Xenopus laevis Brg1 (smarca4.S)

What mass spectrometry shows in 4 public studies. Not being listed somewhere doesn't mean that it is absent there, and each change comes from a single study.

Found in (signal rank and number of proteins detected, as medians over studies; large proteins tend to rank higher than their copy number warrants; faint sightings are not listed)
  oocytes	rank 3400 of 5100 (1 study)

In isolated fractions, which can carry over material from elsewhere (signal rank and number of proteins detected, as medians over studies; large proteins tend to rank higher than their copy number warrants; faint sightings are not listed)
  egg extract, chromatin	rank 140 of 1100 (2 studies, 99 to 180)

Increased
  Xenopus laevis A6-MCI kidney epithelial cells (inducible Multicilin); dexamethasone (48 h) vs not induced: 1.5x (n=3)

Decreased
  sperm chromatin re-isolated from Xenopus laevis egg extract; UV-C irradiated DNA vs untreated DNA: 1.6x (n=4)

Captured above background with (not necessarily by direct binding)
  antibody pull-downs from Xenopus laevis egg extract; SCAI-N antibody pull-down vs control IgG: 4.3x (n=4)